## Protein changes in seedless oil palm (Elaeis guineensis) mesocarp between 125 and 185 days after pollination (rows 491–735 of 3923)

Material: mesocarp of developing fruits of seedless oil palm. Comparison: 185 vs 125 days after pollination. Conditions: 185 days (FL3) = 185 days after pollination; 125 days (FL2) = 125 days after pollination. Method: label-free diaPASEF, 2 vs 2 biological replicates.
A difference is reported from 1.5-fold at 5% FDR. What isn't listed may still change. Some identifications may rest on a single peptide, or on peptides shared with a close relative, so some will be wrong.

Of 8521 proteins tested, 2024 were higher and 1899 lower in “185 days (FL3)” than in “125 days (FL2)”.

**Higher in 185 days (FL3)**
- ncbi_105050579 XP_010928964.1 uncharacterized protein LOC105050579 | 5.6-fold, 2/2 agree, q=0.0008
- ncbi_105051976 XP_010930946.2 cationic peroxidase SPC4 | 5.6-fold, 2/2 agree, q=0.0002
- ncbi_105041099 XP_010916203.1 uncharacterized protein LOC105041099 | 5.6-fold, 2/2 agree, q=0.002
- ncbi_105043164 XP_010918908.1 persulfide dioxygenase ETHE1 homolog, mitochondrial | 5.6-fold, 2/2 agree, q=0.0005
- ncbi_105045343 XP_010921890.2 glucan endo-1,3-beta-glucosidase-like | 5.6-fold, 2/2 agree, q=0.001
- ncbi_105037734 XP_010911666.1 pectin acetylesterase 8 | 5.5-fold, 2/2 agree, q=0.0004
- ncbi_109506112 XP_019707389.1 uncharacterized protein LOC109506112 | 5.5-fold, 2/2 agree, q=0.0007
- ncbi_105053557 XP_010933068.1 protein TIC 20-II, chloroplastic | 5.5-fold, 2/2 agree, q=0.0003
- ncbi_105050621 XP_010929009.1 glucose-1-phosphate adenylyltransferase small subunit, chloroplastic/amyloplastic | 5.5-fold, 2/2 agree, q=0.001
- ncbi_105043755 XP_010919743.1 monooxygenase 2 | 5.5-fold, 2/2 agree, q=0.0004
- ncbi_105044757 XP_010921055.1 CASP-like protein 4B4 | 5.5-fold, 2/2 agree, q=0.0009
- ncbi_105038882 XP_010913104.1 ferrochelatase-1, chloroplastic | 5.4-fold, 2/2 agree, q=0.0005
- ncbi_105040300 XP_010915071.1 S-adenosylmethionine carrier 1, chloroplastic/mitochondrial | 5.4-fold, 2/2 agree, q=0.0006
- ncbi_105051468 XP_010930236.1 protein TIC 20-II, chloroplastic-like | 5.3-fold, 2/2 agree, q=0.002
- ncbi_105055566 XP_010935711.1 ABC transporter F family member 1 | 5.3-fold, 2/2 agree, q=0.0002
- ncbi_105033457 XP_010906588.1 E3 ubiquitin-protein ligase KEG | 5.3-fold, 2/2 agree, q=0.0008
- ncbi_105044935 XP_010921340.1 S-adenosylmethionine synthase | 5.3-fold, 2/2 agree, q=0.0004
- ncbi_105039056 XP_010913336.1 phosphoenolpyruvate phosphatase isoform X1 | 5.2-fold, 2/2 agree, q=0.001
- ncbi_105043432 XP_019705692.1 probable trehalase | 5.2-fold, 2/2 agree, q=0.0006
- ncbi_105057316 XP_010938205.1 homocysteine S-methyltransferase 2 isoform X1 | 5.2-fold, 2/2 agree, q=0.0004
- ncbi_105048519 XP_010926144.1 serine/threonine-protein kinase prpf4B | 5.2-fold, 2/2 agree, q=0.0008
- ncbi_105034149 XP_010907498.1 caffeoylshikimate esterase isoform X1 | 5.2-fold, 2/2 agree, q=0.005
- ncbi_105037895 XP_010911822.1 extradiol ring-cleavage dioxygenase | 5.1-fold, 2/2 agree, q=0.001
- ncbi_105055738 XP_010935998.1 peroxisomal membrane protein PMP22 | 5.1-fold, 2/2 agree, q=0.002
- ncbi_105053711 XP_010933271.1 protein RETICULATA-RELATED 1, chloroplastic isoform X1 | 5.1-fold, 2/2 agree, q=0.02
- ncbi_105045855 XP_010922580.1 pyruvate decarboxylase 2 | 5.1-fold, 2/2 agree, q=0.0004
- ncbi_105048133 XP_019707365.1 uncharacterized protein LOC105048133 isoform X1 | 5-fold, 2/2 agree, q=0.004
- ncbi_105051762 XP_010930664.1 glucose-6-phosphate/phosphate translocator 2, chloroplastic | 5-fold, 2/2 agree, q=0.001
- ncbi_105054001 XP_010933669.1 acyl-acyl carrier protein thioesterase ATL3, chloroplastic isoform X1 | 5-fold, 2/2 agree, q=0.0003
- ncbi_105052874 XP_010932153.1 calvin cycle protein CP12-3, chloroplastic | 5-fold, 2/2 agree, q=0.002
- ncbi_105031978 XP_029116697.1 alpha carbonic anhydrase 7 | 4.9-fold, 2/2 agree, q=0.003
- ncbi_105043431 XP_010919275.1 probable trehalase | 4.9-fold, 2/2 agree, q=0.0003
- ncbi_105049657 XP_010927691.1 probable sucrose-phosphate synthase 2 isoform X1 | 4.9-fold, 2/2 agree, q=0.01
- ncbi_105040213 XP_010914942.1 3-ketoacyl-CoA synthase 11 | 4.9-fold, 2/2 agree, q=0.002
- ncbi_105059566 XP_010941202.1 dynamin-related protein 1E | 4.8-fold, 2/2 agree, q=0.0007
- ncbi_105047861 XP_010925271.1 plastidic ATP/ADP-transporter | 4.8-fold, 2/2 agree, q=0.0005
- ncbi_105040895 XP_010915944.1 probable pectinesterase/pectinesterase inhibitor 34 | 4.8-fold, 2/2 agree, q=0.003
- ncbi_105032328 XP_010905045.2 probable serine/threonine-protein kinase PIX13 isoform X1 | 4.8-fold, 2/2 agree, q=0.01
- ncbi_105037456 XP_010911420.2 dynamin-related protein 4C | 4.8-fold, 2/2 agree, q=0.0009
- ncbi_105037303 XP_010911288.1 uncharacterized protein LOC105037303 | 4.8-fold, 2/2 agree, q=0.004
- ncbi_105042411 XP_010917906.1 prolycopene isomerase 1, chloroplastic isoform X1 | 4.8-fold, 2/2 agree, q=0.002
- ncbi_105042216 XP_010917641.1 chitinase 2-like | 4.7-fold, 2/2 agree, q=0.0006
- ncbi_105043002 XP_029120140.1 alpha carbonic anhydrase 7-like | 4.7-fold, 2/2 agree, q=0.002
- ncbi_105056885 XP_010937541.1 PRA1 family protein A1 | 4.7-fold, 2/2 agree, q=0.001
- ncbi_105036983 XP_010910997.1 LOW QUALITY PROTEIN: threonine synthase, chloroplastic-like | 4.7-fold, 2/2 agree, q=0.0006
- ncbi_105039984 XP_010914644.1 beta-glucosidase-like SFR2, chloroplastic isoform X1 | 4.7-fold, 2/2 agree, q=0.0008
- ncbi_105057029 XP_010937763.1 CDP-diacylglycerol--glycerol-3-phosphate 3-phosphatidyltransferase 2 | 4.7-fold, 2/2 agree, q=0.008
- ncbi_105046539 XP_010923452.1 outer envelope pore protein 24A, chloroplastic | 4.7-fold, 2/2 agree, q=0.0004
- ncbi_105043024 XP_010918717.1 pheophorbide a oxygenase, chloroplastic | 4.7-fold, 2/2 agree, q=0.0004
- ncbi_105054938 XP_010934891.1 protein TRIGALACTOSYLDIACYLGLYCEROL 4, chloroplastic | 4.7-fold, 2/2 agree, q=0.007
- ncbi_105057201 XP_010938009.1 expansin-A2 | 4.7-fold, 2/2 agree, q=0.0003
- ncbi_105051386 XP_010930109.1 lipoxygenase 6, chloroplastic isoform X1 | 4.6-fold, 2/2 agree, q=0.002
- ncbi_105059117 XP_029124503.1 ABC transporter F family member 1 | 4.6-fold, 2/2 agree, q=0.0007
- ncbi_105034240 XP_010907607.1 long chain base biosynthesis protein 2a | 4.6-fold, 2/2 agree, q=0.004
- ncbi_105049020 XP_010926856.1 aspartokinase 2, chloroplastic isoform X1 | 4.6-fold, 2/2 agree, q=0.0007
- ncbi_105047523 XP_010924770.1 allene oxide cyclase, chloroplastic | 4.6-fold, 2/2 agree, q=0.0002
- ncbi_105056360 XP_029123757.1 homeobox-leucine zipper protein HOX3-like | 4.6-fold, 2/2 agree, q=0.0005
- ncbi_105050235 XP_010928477.1 probable polygalacturonase | 4.5-fold, 2/2 agree, q=0.0003
- ncbi_105046308 XP_010923171.1 laccase-24 | 4.5-fold, 2/2 agree, q=0.007
- ncbi_105060774 XP_010942916.1 ATP-dependent 6-phosphofructokinase 2 | 4.5-fold, 2/2 agree, q=0.0006
- ncbi_105044453 XP_010920666.1 short-chain dehydrogenase TIC 32, chloroplastic | 4.5-fold, 2/2 agree, q=0.001
- ncbi_105049721 XP_010927760.1 protein NUCLEAR FUSION DEFECTIVE 4 | 4.5-fold, 2/2 agree, q=0.002

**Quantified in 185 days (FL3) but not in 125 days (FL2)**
- ncbi_105050971 XP_010929507.1 uncharacterized protein LOC105050971 | 2/2 replicates
- ncbi_105032810 XP_010905683.1 peroxisomal membrane protein 11-3 | 2/2 replicates
- ncbi_105055728 XP_010935983.1 putative F-box protein PP2-B12 | 2/2 replicates
- ncbi_105042673 XP_010918273.1 L-type lectin-domain containing receptor kinase IV.2 | 2/2 replicates
- ncbi_105049921 XP_010928021.1 copper transporter 1 | 2/2 replicates
- ncbi_105052929 XP_010932217.1 probable isoaspartyl peptidase/L-asparaginase 2 | 2/2 replicates
- ncbi_105053444 XP_010932900.1 glu S.griseus protease inhibitor-like | 2/2 replicates
- ncbi_12079461 YP_006073096.1 RNA polymerase beta subunit | 2/2 replicates
- ncbi_105050327 XP_010928601.1 aldehyde dehydrogenase family 2 member B7, mitochondrial | 2/2 replicates
- ncbi_105043206 XP_010918971.1 ethylene-responsive transcription factor 1B | 2/2 replicates
- ncbi_105039306 XP_010913716.1 coatomer subunit beta-1 | 2/2 replicates
- ncbi_105050119 XP_010928306.1 translocase of chloroplast 90, chloroplastic isoform X1 | 2/2 replicates
- ncbi_105033975 XP_029117293.1 uncharacterized protein LOC105033975 isoform X2 | 2/2 replicates
- ncbi_105044382 XP_010920551.1 uncharacterized protein C24B11.05 | 2/2 replicates
- ncbi_105048358 XP_010925958.1 protein kish | 2/2 replicates
- ncbi_105053504 XP_029122982.1 DNA polymerase delta small subunit isoform X1 | 2/2 replicates
- ncbi_105055860 XP_019709889.1 ACT domain-containing protein ACR1 isoform X1 | 2/2 replicates
- ncbi_105057740 XP_019710382.1 glucan endo-1,3-beta-glucosidase-like | 2/2 replicates
- ncbi_105038582 XP_010912736.1 senescence-specific cysteine protease SAG39 | 2/2 replicates
- ncbi_105038643 XP_010912812.1 solute carrier family 35 member F1 | 2/2 replicates
- ncbi_105047868 XP_010925282.1 ABC transporter G family member 39 isoform X1 | 2/2 replicates
- ncbi_105044017 XP_010920089.3 monooxygenase 2-like | 2/2 replicates
- ncbi_105043108 XP_019705454.1 LOW QUALITY PROTEIN: malonyl-coenzyme A:anthocyanin 3-O-glucoside-6''-O-malonyltransferase-like | 2/2 replicates
- ncbi_105033914 XP_010907196.1 E3 ubiquitin-protein ligase At3g02290 isoform X1 | 2/2 replicates
- ncbi_105035314 XP_010909144.1 probable aminotransferase ACS12 | 2/2 replicates
- ncbi_105032901 XP_010905793.1 cinnamoyl-CoA reductase 2 | 2/2 replicates
- ncbi_105033042 XP_010905990.1 uncharacterized protein LOC105033042 | 2/2 replicates
- ncbi_105047536 XP_029121104.1 acidic endochitinase | 2/2 replicates
- ncbi_105032880 XP_010905767.1 ASC1-like protein 1 isoform X1 | 2/2 replicates
- ncbi_105047094 XP_010924199.1 probable transmembrane ascorbate ferrireductase 2 isoform X1 | 2/2 replicates
- ncbi_105047088 XP_010924186.1 oleosin 1 | 2/2 replicates
- ncbi_105048914 XP_010926704.1 probable inactive purple acid phosphatase 27 | 2/2 replicates
- ncbi_105040536 XP_010915401.1 ABC transporter G family member 42 | 2/2 replicates
- ncbi_105036949 XP_010910966.1 reticuline oxidase | 2/2 replicates
- ncbi_105034711 XP_010908267.1 dCTP pyrophosphatase 1 | 2/2 replicates
- ncbi_105051224 XP_010929851.1 dCTP pyrophosphatase 1 | 2/2 replicates
- ncbi_105048068 XP_010925558.1 carbonic anhydrase 2 isoform X1 | 2/2 replicates
- ncbi_105042999 XP_010918696.1 WD repeat-containing protein 3 | 2/2 replicates
- ncbi_105058249 XP_010939432.1 protein TIC 22, chloroplastic isoform X1 | 2/2 replicates
- ncbi_105052678 XP_010931883.1 G-type lectin S-receptor-like serine/threonine-protein kinase At4g03230 isoform X1 | 2/2 replicates
- ncbi_105049416 XP_010927348.1 protein NUCLEAR FUSION DEFECTIVE 4 | 2/2 replicates
- ncbi_105041291 XP_010916538.1 ABC transporter G family member 36-like isoform X2 | 2/2 replicates
- ncbi_105054217 XP_010933987.1 probable receptor-like protein kinase At5g24010 | 2/2 replicates
- ncbi_105047165 XP_010924276.1 3-ketoacyl-CoA synthase 4 | 2/2 replicates
- ncbi_105038123 XP_010912122.1 ferrochelatase-1, chloroplastic | 2/2 replicates
- ncbi_105060822 XP_010942963.1 maltose excess protein 1-like, chloroplastic | 2/2 replicates
- ncbi_105041036 XP_010916130.1 pathogen-related protein | 2/2 replicates
- ncbi_105055188 XP_010935239.1 O-fucosyltransferase 16 isoform X1 | 2/2 replicates
- ncbi_105041093 XP_010916197.1 uncharacterized protein LOC105041093 | 2/2 replicates
- ncbi_105049276 XP_010927178.1 cytochrome P450 CYP73A100 | 2/2 replicates
- ncbi_105048013 XP_010925496.1 K(+) efflux antiporter 4 | 2/2 replicates
- ncbi_105050788 XP_010929243.2 uncharacterized protein LOC105050788 | 2/2 replicates
- ncbi_105040122 XP_010914807.1 pectin acetylesterase 12-like isoform X1 | 2/2 replicates
- ncbi_105046748 XP_010923741.1 uncharacterized protein LOC105046748 | 2/2 replicates
- ncbi_105059124 XP_010940643.1 ABC transporter B family member 1 | 2/2 replicates
- ncbi_105041875 XP_010917238.1 phenylalanine ammonia-lyase | 2/2 replicates
- ncbi_105059512 XP_029116173.1 phosphatidate cytidylyltransferase 5, chloroplastic isoform X1 | 2/2 replicates
- ncbi_105054167 XP_010933916.1 cytochrome P450 704C1 | 2/2 replicates
- ncbi_105033411 XP_010906497.1 protein TRIGALACTOSYLDIACYLGLYCEROL 3, chloroplastic isoform X1 | 2/2 replicates
- ncbi_105037607 XP_010911548.2 flavin-containing monooxygenase FMO GS-OX-like 3, partial | 2/2 replicates
- ncbi_105034228 XP_019702475.1 uncharacterized protein LOC105034228 isoform X1 | 2/2 replicates

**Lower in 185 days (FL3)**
- ncbi_105051793 XP_010930695.1 RNA polymerase II transcriptional coactivator KIWI | 5.1-fold, 2/2 agree, q=0.0007
- ncbi_105060625 XP_010942712.2 60 kDa jasmonate-induced protein | 5.1-fold, 2/2 agree, q=0.0003
- ncbi_105049338 XP_010927262.1 7-deoxyloganetin glucosyltransferase | 5-fold, 2/2 agree, q=0.0003
- ncbi_105058405 XP_010939631.1 annexin D1 | 5-fold, 2/2 agree, q=0.0002
- ncbi_105035759 XP_019702990.1 chloroplastic lipocalin | 5-fold, 2/2 agree, q=0.008
- ncbi_105052187 XP_010931228.1 tropinone reductase homolog At5g06060 | 4.9-fold, 2/2 agree, q=0.0004
- ncbi_105037992 XP_010911946.1 glycine-rich RNA-binding protein RZ1A | 4.9-fold, 2/2 agree, q=0.0003
- ncbi_105059022 XP_010940458.1 fructose-bisphosphate aldolase 1, cytoplasmic | 4.9-fold, 2/2 agree, q=0.0007
- ncbi_109504895 XP_019701785.1 uncharacterized protein LOC109504895 | 4.9-fold, 2/2 agree, q=0.001
- ncbi_105052200 XP_010931237.1 tropinone reductase homolog At5g06060-like | 4.9-fold, 2/2 agree, q=0.0003
- ncbi_105056465 XP_010936975.1 PHD finger protein ALFIN-LIKE 3 isoform X1 | 4.9-fold, 2/2 agree, q=0.006
- ncbi_105056845 XP_010937482.1 PLAT domain-containing protein 3 | 4.8-fold, 2/2 agree, q=0.0003
- ncbi_105057799 XP_019710370.1 endo-1,3 | 4.8-fold, 2/2 agree, q=0.0009
- ncbi_105055964 XP_029123660.1 LOW QUALITY PROTEIN: scopoletin glucosyltransferase-like | 4.8-fold, 2/2 agree, q=0.003
- ncbi_114912590 XP_010931125.1 uncharacterized protein LOC114912590 | 4.8-fold, 2/2 agree, q=0.001
- ncbi_105059287 XP_010940832.1 LOW QUALITY PROTEIN: pyruvate dehydrogenase E1 component subunit alpha-3, chloroplastic | 4.8-fold, 2/2 agree, q=0.0002
- ncbi_105041686 XP_010916980.1 uncharacterized oxidoreductase At4g09670 | 4.8-fold, 2/2 agree, q=0.0009
- ncbi_105034681 XP_010908221.1 peroxidase 1 | 4.8-fold, 2/2 agree, q=0.0008
- ncbi_105047840 XP_010925244.1 TATA-binding protein-associated factor 2N isoform X1 | 4.8-fold, 2/2 agree, q=0.0009
- ncbi_105040673 XP_019704574.1 protein trichome birefringence-like 42 isoform X1 | 4.7-fold, 2/2 agree, q=0.0002
- ncbi_105054274 XP_010934068.1 probable non-specific lipid-transfer protein AKCS9 | 4.7-fold, 2/2 agree, q=0.001
- ncbi_105049540 XP_010927514.1 ATP synthase subunit b', chloroplastic | 4.6-fold, 2/2 agree, q=0.0003
- ncbi_105056725 XP_010937337.1 LOW QUALITY PROTEIN: exportin-T-like | 4.6-fold, 2/2 agree, q=0.0004
- ncbi_105040541 XP_010915407.1 lachrymatory-factor synthase | 4.6-fold, 2/2 agree, q=0.0003
- ncbi_105043224 XP_010918997.1 PGR5-like protein 1A, chloroplastic | 4.5-fold, 2/2 agree, q=0.002
- ncbi_105054828 XP_010934733.1 remorin | 4.5-fold, 2/2 agree, q=0.0002
- ncbi_105047147 XP_010924255.1 protease Do-like 1, chloroplastic | 4.5-fold, 2/2 agree, q=0.0003
- ncbi_105040958 XP_010916028.1 uncharacterized protein LOC105040958 | 4.5-fold, 2/2 agree, q=0.005
- ncbi_105059163 XP_010940688.2 haloacid dehalogenase-like hydrolase domain-containing protein At2g33255 | 4.5-fold, 2/2 agree, q=0.006
- ncbi_105037858 XP_010911776.2 ubiquitin-conjugating enzyme E2 variant 1C | 4.4-fold, 2/2 agree, q=0.002
- ncbi_105057921 XP_010938945.1 vacuolar-sorting receptor 3 | 4.4-fold, 2/2 agree, q=0.001
- ncbi_105032408 XP_010905155.1 FK506-binding protein 2 | 4.4-fold, 2/2 agree, q=0.0002
- ncbi_105043068 XP_010918788.1 anthocyanin 5-aromatic acyltransferase | 4.4-fold, 2/2 agree, q=0.002
- ncbi_105054444 XP_010934252.1 protein YLS3 | 4.4-fold, 2/2 agree, q=0.0007
- ncbi_105055844 XP_029123643.1 serine carboxypeptidase-like 18 isoform X1 | 4.4-fold, 2/2 agree, q=0.0002
- ncbi_105053394 XP_010932820.1 1,2-dihydroxy-3-keto-5-methylthiopentene dioxygenase 1 | 4.4-fold, 2/2 agree, q=0.0005
- ncbi_105055847 XP_010936155.1 serine carboxypeptidase-like 18 | 4.4-fold, 2/2 agree, q=0.001
- ncbi_105035476 XP_010909345.1 protein HGV2 isoform X1 | 4.4-fold, 2/2 agree, q=0.0002
- ncbi_105046325 XP_010923186.1 7-deoxyloganetic acid glucosyltransferase | 4.3-fold, 2/2 agree, q=0.0006
- ncbi_105041360 XP_010916604.1 CLK4-associating serine/arginine rich protein isoform X1 | 4.3-fold, 2/2 agree, q=0.0008
- ncbi_105046780 XP_010923803.1 probable glutathione S-transferase parA | 4.3-fold, 2/2 agree, q=0.0004
- ncbi_105034417 XP_029118222.1 uncharacterized protein At5g08430 isoform X1 | 4.3-fold, 2/2 agree, q=0.006
- ncbi_105035043 XP_010908734.1 auxin response factor 17 isoform X1 | 4.3-fold, 2/2 agree, q=0.0009
- ncbi_105033644 XP_010906829.1 cinnamoyl-CoA reductase 1 | 4.3-fold, 2/2 agree, q=0.0006
- ncbi_105049313 XP_010927227.1 DNA-binding protein BIN4 isoform X1 | 4.2-fold, 2/2 agree, q=0.003
- ncbi_105056252 XP_010936690.1 uncharacterized protein LOC105056252 | 4.2-fold, 2/2 agree, q=0.0007
- ncbi_105039213 XP_010913592.1 probable inactive 2-oxoglutarate-dependent dioxygenase AOP2 | 4.2-fold, 2/2 agree, q=0.01
- ncbi_105041023 XP_029119188.1 cilia- and flagella-associated protein 251 isoform X2 | 4.2-fold, 2/2 agree, q=0.0004
- ncbi_105060813 XP_010942947.1 subtilisin-like protease SBT1.2 | 4.2-fold, 2/2 agree, q=0.001
- ncbi_105043922 XP_010919952.2 subtilisin-like protease SBT1.2 | 4.1-fold, 2/2 agree, q=0.0008
- ncbi_105046816 XP_010923844.1 ATP synthase gamma chain 1, chloroplastic | 4.1-fold, 2/2 agree, q=0.002
- ncbi_105054092 XP_010933801.1 mavicyanin | 4.1-fold, 2/2 agree, q=0.01
- ncbi_105044358 XP_010920523.1 ribulose bisphosphate carboxylase/oxygenase activase, chloroplastic isoform X1 | 4.1-fold, 2/2 agree, q=0.02
- ncbi_105042310 XP_010917764.1 FCS-Like Zinc finger 8 | 4.1-fold, 2/2 agree, q=0.007
- ncbi_105035154 XP_010908904.2 LOW QUALITY PROTEIN: BAG-associated GRAM protein 1-like | 4.1-fold, 2/2 agree, q=0.002
- ncbi_105032615 XP_010905407.1 serine/threonine-protein phosphatase PP1 | 4-fold, 2/2 agree, q=0.001
- ncbi_105052673 XP_010931875.1 multiple organellar RNA editing factor 9, chloroplastic isoform X1 | 4-fold, 2/2 agree, q=0.0007
- ncbi_105038374 XP_010912468.1 glycine-rich protein 2 | 4-fold, 2/2 agree, q=0.0002
- ncbi_105042877 XP_010918531.1 salutaridine reductase, partial | 4-fold, 2/2 agree, q=0.0007
- ncbi_105047369 XP_010924585.1 protein CURVATURE THYLAKOID 1C, chloroplastic | 4-fold, 2/2 agree, q=0.002
- ncbi_105035619 XP_010909532.1 plant UBX domain-containing protein 2 | 4-fold, 2/2 agree, q=0.01

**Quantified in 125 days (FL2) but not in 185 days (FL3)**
- ncbi_105034183 XP_010907538.1 ferredoxin-A | 2/2 replicates
- ncbi_105055995 XP_029123675.1 uncharacterized protein LOC105055995 isoform X1 | 2/2 replicates
- ncbi_105044229 XP_019705767.1 beta-glucosidase 18 isoform X1 | 2/2 replicates
- ncbi_105050897 XP_010929418.1 molybdopterin synthase catalytic subunit | 2/2 replicates
- ncbi_105050219 XP_010928453.1 ribosome biogenesis protein BRX1 homolog 1 isoform X1 | 2/2 replicates
- ncbi_105055182 XP_010935233.1 cytokinin riboside 5'-monophosphate phosphoribohydrolase LOG3 isoform X1 | 2/2 replicates
- ncbi_105033972 XP_010907281.1 uncharacterized protein LOC105033972 | 2/2 replicates
- ncbi_105038363 XP_010912455.1 RNA-binding protein 39 | 2/2 replicates
- ncbi_105048482 XP_010926094.2 heat stress transcription factor A-1 isoform X1 | 2/2 replicates
- ncbi_105059737 XP_010941453.1 flap endonuclease 1-A | 2/2 replicates
- ncbi_105034003 XP_029117303.1 ubiquitin receptor RAD23d isoform X1 | 2/2 replicates
- ncbi_105055582 XP_029123547.1 serine/threonine-protein phosphatase PP1 isoform X1 | 2/2 replicates
- ncbi_105046782 XP_010923805.1 probable glutathione S-transferase | 2/2 replicates
- ncbi_105046405 XP_010923284.1 GATA transcription factor 18 | 2/2 replicates
- ncbi_105058545 XP_010939800.1 geranylgeranyl diphosphate reductase, chloroplastic | 2/2 replicates
- ncbi_105045022 XP_010921483.1 receptor-like serine/threonine-protein kinase ALE2 isoform X1 | 2/2 replicates
- ncbi_105047493 XP_010924733.1 pathogen-related protein isoform X1 | 2/2 replicates
- ncbi_105038461 XP_010912572.1 aspartic proteinase Asp1-like | 2/2 replicates
- ncbi_105051865 XP_010930808.1 transcription factor TCP8 | 2/2 replicates
- ncbi_105044025 XP_010920099.1 protein preY, mitochondrial | 2/2 replicates
- ncbi_105043574 XP_010919447.1 protein RESPONSE TO LOW SULFUR 3 | 2/2 replicates
- ncbi_105053144 XP_010932500.1 uncharacterized protein LOC105053144 | 2/2 replicates
- ncbi_105060324 XP_010942290.1 uncharacterized protein LOC105060324 | 2/2 replicates
- ncbi_105049508 XP_010927463.1 phototropin-2 isoform X1 | 2/2 replicates
- ncbi_105058318 XP_010939496.1 uncharacterized protein LOC105058318 | 2/2 replicates
- ncbi_105060184 XP_010942096.1 cinnamoyl-CoA reductase 1 | 2/2 replicates
- ncbi_109505491 XP_019703820.1 uncharacterized protein LOC109505491 | 2/2 replicates
- ncbi_105052208 XP_010931247.1 heat shock cognate 70 kDa protein 2 | 2/2 replicates
- ncbi_105034664 XP_010908205.1 uncharacterized protein LOC105034664 | 2/2 replicates
- ncbi_105060971 XP_010943180.1 zinc finger protein ENHYDROUS | 2/2 replicates
- ncbi_105047540 XP_010924798.1 cytochrome B5-like protein | 2/2 replicates
- ncbi_105033414 XP_010906509.1 photosystem II 10 kDa polypeptide, chloroplastic | 2/2 replicates
- ncbi_105035966 XP_010909986.1 serine/threonine-protein kinase SAPK10 | 2/2 replicates
- ncbi_105047331 XP_010924521.1 zinc finger protein CONSTANS-LIKE 1 | 2/2 replicates
- ncbi_105045051 XP_010921549.1 MAPK kinase substrate protein At1g80180 | 2/2 replicates
- ncbi_105046244 XP_010923076.1 30S ribosomal protein S31, chloroplastic | 2/2 replicates
- ncbi_105034530 XP_010908035.1 protein RALF-like 33 | 2/2 replicates
- ncbi_105037174 XP_010911168.2 G-type lectin S-receptor-like serine/threonine-protein kinase LECRK3, partial | 2/2 replicates
- ncbi_105056011 XP_010936373.1 uncharacterized protein LOC105056011 isoform X1 | 2/2 replicates
- ncbi_105037481 XP_010911439.1 probable xyloglucan endotransglucosylase/hydrolase protein 23 | 2/2 replicates
- ncbi_105060007 XP_010941859.1 protein DMR6-LIKE OXYGENASE 2 | 2/2 replicates
- ncbi_105053175 XP_010932540.1 microtubule-associated protein 70-2 isoform X1 | 2/2 replicates
- ncbi_105054692 XP_010934565.1 probable linoleate 9S-lipoxygenase 5 | 2/2 replicates
- ncbi_105041524 XP_019704991.1 LOW QUALITY PROTEIN: receptor-like protein kinase HSL1, partial | 2/2 replicates
- ncbi_105053859 XP_010933475.1 29 kDa ribonucleoprotein A, chloroplastic | 2/2 replicates
- ncbi_105039208 XP_010913586.1 calcium sensing receptor, chloroplastic | 2/2 replicates
- ncbi_105049997 XP_029121909.1 cellulose synthase-like protein E6, partial | 2/2 replicates
- ncbi_105057790 XP_019710516.2 cyclin-P3-1 | 2/2 replicates
- ncbi_105051034 XP_010929601.1 serine/threonine-protein kinase PBS1 | 2/2 replicates
- ncbi_105034672 XP_010908215.1 LOW QUALITY PROTEIN: probable serine/threonine-protein kinase At1g54610 | 2/2 replicates
- ncbi_105039268 XP_010913663.1 fasciclin-like arabinogalactan protein 14 | 2/2 replicates
- ncbi_105037740 XP_010911672.1 uncharacterized protein LOC105037740 | 2/2 replicates
- ncbi_105057845 XP_019710183.1 probable 1-deoxy-D-xylulose-5-phosphate synthase, chloroplastic isoform X1 | 2/2 replicates
- ncbi_105050547 XP_010928919.1 sedoheptulose-1,7-bisphosphatase, chloroplastic isoform X1 | 2/2 replicates
- ncbi_105034525 XP_010908028.1 extra-large guanine nucleotide-binding protein 1 isoform X1 | 2/2 replicates
- ncbi_105038046 XP_010912035.1 pathogenesis-related protein 5 | 2/2 replicates
- ncbi_105037080 XP_010911085.2 uncharacterized protein LOC105037080 isoform X1 | 2/2 replicates
- ncbi_105059363 XP_010940938.1 histone H1 | 2/2 replicates
- ncbi_105047751 XP_010925118.1 katanin p60 ATPase-containing subunit A1 isoform X1 | 2/2 replicates
- ncbi_105055525 XP_010935693.3 uncharacterized protein LOC105055525 | 2/2 replicates
- ncbi_105052805 XP_029122764.1 U2 small nuclear ribonucleoprotein B'' isoform X1 | 2/2 replicates